Title: Rattus norvegicus P4hb – Protein disulfide-isomerase

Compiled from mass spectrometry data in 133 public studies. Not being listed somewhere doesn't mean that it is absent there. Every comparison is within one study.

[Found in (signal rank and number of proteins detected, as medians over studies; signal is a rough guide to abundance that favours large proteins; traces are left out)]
- RCS cells; no. 8 of 3400 (1 study)
- R28 cells; no. 11 of 4200 (1 study)
- liver microtissues; no. 7 of 880 (1 study)
- prostate; no. 15 of 3900 (1 study)
- bone marrow mesenchymal stromal cells; no. 21 of 7300 (1 study)
- INS-1 cells; no. 21 of 5000 (1 study)
- INS-1 832/13 cells; no. 19 of 3200 (1 study)
- oligodendrocyte precursor cells; no. 25 of 3400 (1 study)
- cardiac fibroblasts; no. 30 of 2800 (1 study)
- astrocytes; no. 28 of 2200 (2 studies, 26 to 29)
- submandibular gland; no. 46 of 4700 (1 study)
- Sertoli cells; no. 46 of 4400 (1 study)
- atrial cardiomyocytes; no. 46 of 4400 (1 study)
- liver; no. 42 of 3000 (14 studies, middle half 29 to 62)
- cardiomyocyte-neuron co-culture; no. 43 of 2500 (1 study)
- INS-1E cells; no. 74 of 6300 (2 studies, 37 to 110)
- primary hepatocytes; no. 44 of 2200 (1 study)
- cardiomyocytes; no. 58 of 3500 (4 studies, 33 to 73)
- neurointermediate lobe of pituitary; no. 94 of 7400 (2 studies, 62 to 130)
- NR8383 cells; no. 68 of 3700 (2 studies, 67 to 69)
- glomerulus; no. 100 of 6200 (1 study)
- C6 cells; no. 46 of 1100 (2 studies, 29 to 63)
- cultured neuronal cells; no. 120 of 6300 (1 study)
- heart primordium; no. 130 of 7200 (1 study)
- ovary; no. 81 of 2400 (1 study)
- primitive heart tube; no. 140 of 7100 (1 study)
- spermatocytes; no. 130 of 4300 (1 study)
- NR8383 macrophages; no. 76 of 1300 (1 study)
- left atrium; no. 170 of 5600 (1 study)
- spermatids; no. 150 of 4200 (1 study)
- colon; no. 100 of 1800 (1 study)
- right atrium; no. 180 of 5700 (1 study)
- kidney tubules; no. 190 of 5900 (1 study)
- lung; no. 180 of 5100 (3 studies, 170 to 260)
- lateral septum; no. 160 of 3800 (1 study)
- skin; no. 74 of 780 (1 study)
- spleen; no. 140 of 2600 (1 study)
- tendon; no. 49 of 220 (1 study)
- cortical neurons; no. 200 of 3300 (2 studies, 93 to 320)
- PC12 cells; no. 240 of 3600 (3 studies, 100 to 590)
- cochlea; no. 180 of 2000 (1 study)
- left ventricle; no. 300 of 5400 (1 study)
- kidney; no. 270 of 4000 (6 studies, 200 to 490)
- right ventricle; no. 250 of 3200 (2 studies, 240 to 260)
- heart ventricle; no. 210 of 2100 (1 study)
- medial prefrontal cortex; no. 310 of 4500 (1 study)
- periodontal ligament; no. 72 of 190 (1 study)
- frontal cortex; no. 410 of 5800 (2 studies, 400 to 410)
- thymus; no. 360 of 3800 (1 study)
- heart left ventricle; no. 360 of 3300 (5 studies, 130 to 500)
- biotube graft; no. 250 of 1600 (1 study)
- ependymal cells; no. 220 of 1100 (1 study)
- skeletal muscle; no. 340 of 2600 (2 studies, 300 to 390)
- testis; no. 380 of 3000 (4 studies, 230 to 480)
- heart; no. 320 of 2100 (14 studies, middle half 240 to 420)
- spinal cord; no. 520 of 4900 (5 studies, 17 to 820)
- visual cortex; no. 330 of 1900 (1 study)
- bronchoalveolar lavage fluid; no. 180 of 470 (1 study)
- saliva; no. 160 of 360 (1 study)
- brain; no. 480 of 3200 (9 studies, middle half 380 to 700)
- medial amygdala; no. 600 of 4500 (1 study)
- muscle; no. 340 of 1400 (1 study)
- cerebellum molecular layer; no. 640 of 5100 (1 study)
- blood; no. 330 of 1400 (1 study)
- hippocampus; no. 630 of 4200 (10 studies, middle half 300 to 660)
- trigeminal ganglion; no. 680 of 4800 (1 study)
- plantaris muscle; no. 330 of 1100 (1 study)
- cerebellar white matter; no. 690 of 4900 (1 study)
- gastrocnemius muscle; no. 210 of 400 (1 study)
- intestinal fluid; no. 250 of 480 (1 study)
- nucleus accumbens; no. 910 of 5900 (2 studies, 280 to 1500)
- urine; no. 540 of 1900 (1 study)
- neocortex; no. 720 of 3300 (1 study)
- retina; no. 330 of 690 (1 study)
- tibialis anterior muscle; no. 360 of 640 (1 study)
- cerebral cortex; no. 930 of 3900 (1 study)
- spinal dorsal horn; no. 690 of 1700 (1 study)

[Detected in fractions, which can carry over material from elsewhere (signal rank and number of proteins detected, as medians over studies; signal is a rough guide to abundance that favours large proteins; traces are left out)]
- liver, microsomes; no. 3 of 5400 (1 study)
- cardiomyocytes, membranes and myofilaments; no. 9 of 1500 (1 study)
- INS-1E cells, membranes; no. 45 of 9300 (1 study)
- L6 myoblasts, membranes; no. 48 of 6200 (1 study)
- hippocampus, synaptoneurosomes; no. 80 of 3800 (1 study)
- right ventricle, mitochondria; no. 65 of 2500 (1 study)
- neonatal ventricular myocytes, culture medium; no. 61 of 620 (1 study)
- NR8383 macrophages, culture medium; no. 59 of 540 (1 study)
- NR8383 cells, culture medium; no. 60 of 450 (1 study)
- frontal cortex, synaptosomes; no. 250 of 6700 (1 study)
- PC12 cells, culture medium; no. 140 of 1600 (2 studies, 91 to 180)
- INS-1E cells, nucleus; no. 420 of 9300 (1 study)
- C6 cells, culture medium; no. 120 of 630 (1 study)
- prefrontal cortex, synaptosol; no. 150 of 850 (1 study)
- juxtamedullary renal cortex, depleted of abundant proteins; no. 200 of 1500 (1 study)
- cultured neurons, membranes; no. 270 of 2300 (1 study)
- prefrontal cortex, cytosol; no. 200 of 1200 (2 studies)
- outer renal cortex, depleted of abundant proteins; no. 240 of 1500 (1 study)
- prefrontal cortex, non-synaptic mitochondria; no. 200 of 960 (1 study)
- primary hepatocytes, culture medium; no. 220 of 720 (1 study)
- cultured neuronal cells, culture medium; no. 440 of 2900 (1 study)
- hippocampus, synaptosomes; no. 420 of 2100 (1 study)
- prefrontal cortex, synaptosomes; no. 450 of 1800 (1 study)
- striatum, membranes; no. 560 of 2400 (1 study)
- brain, synaptic vesicles; no. 820 of 3200 (1 study)
- INS-1E cells, cytoplasm; no. 1500 of 6800 (1 study)

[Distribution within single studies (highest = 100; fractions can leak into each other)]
- liver 100, spleen 16, kidney 14, lung 14, down to brain 4
- liver 100, kidney 19, testis 14, brain 8
- fractions of INS-1E cells: membranes 100, whole 56, nucleus 31, cytoplasm 3

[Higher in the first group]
- angiotumoroid (tumor cells plus microvascular fragments) vs tumor cell spheroid [angiotumoroids of primary rat breast tumor cells co-cultured with adipose-derived microvascular fragments in low-attachment culture vs spheroids of primary rat breast tumor cells grown in low-attachment culture]: 1.7x (n=4)
- MCAO with 7 days reperfusion vs sham [right cerebral cortex of adult rats]: 1.8x (n=4)
- MCAO with 14 days reperfusion vs sham [right cerebral cortex of adult rats]: 1.7x (n=4)
- myocardial infarction vs sham operation, 15 days after operation [heart tissue of rats]: 2.6x (n=3)
- 15 days vs day of myocardial infarction, untreated [heart tissue of rats]: 2x (n=3)
- doxorubicin vs saline [hearts of young Sprague-Dawley rats, males and females pooled]: 1.6x (n=6)
- pregnancy (day 18 of gestation) vs non-pregnant [liver of adult female Wistar rats]: 1.6x (n=7)
- ATG5 knockout vs wild type [rat PC12 cells (total cell lysate)]: 1.6x (n=3)

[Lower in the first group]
- 7-day myotubes vs undifferentiated myoblasts [membrane-enriched fraction of rat L6 myoblast cell line differentiated into myotubes]: 1.4x (n=3)
- VAMP7 knockout vs wild type [secreted proteins in the culture medium of rat PC12 cells]: 2.6x (n=3)

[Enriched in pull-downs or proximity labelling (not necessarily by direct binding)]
- UV crosslinking vs no UV, after pacSph labelling [streptavidin pull-downs of pacSph-labelled sphingolipid-protein complexes from Sgpl1-knockout rat Ins1E cells]: 3.8x (n=4, technical repeats)

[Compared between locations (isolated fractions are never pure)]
- brain vs liver [Rattus norvegicus]: 13x lower (n=3)
- cytoplasm vs total lysate [Rattus norvegicus INS-1E cells]: 17x lower (n=3)
- nucleus vs total lysate [Rattus norvegicus INS-1E cells]: 1.8x lower (n=3)
- kidney vs liver [Rattus norvegicus]: 5.6x lower (n=3)
- left atrium vs left ventricle [heart tissue of rats]: 1.5x higher (n=3)
- liver vs brain [Rattus norvegicus]: 24x higher (n=8, technical repeats)
- skeletal muscle vs liver, both fresh frozen [Rattus norvegicus]: 16x lower (n=4)
- testis vs liver, both fresh frozen [Rattus norvegicus]: 14x lower (n=4)
- testis vs kidney [Rattus norvegicus]: 1.6x lower (n=4)
- testis vs liver [Rattus norvegicus]: 6.2x lower (n=3)